**Felis catus AGPAT5 (Phospholipid/glycerol acyltransferase domain-containing protein) [A0ABI7VVJ4]**

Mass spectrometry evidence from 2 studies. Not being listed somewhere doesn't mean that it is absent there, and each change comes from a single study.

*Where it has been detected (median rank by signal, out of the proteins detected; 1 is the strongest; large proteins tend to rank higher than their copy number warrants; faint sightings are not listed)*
- oocytes	#690 of 3200 (1 study)
- renal cortex	#660 of 2600 (1 study)
- renal medulla	#830 of 2400 (1 study)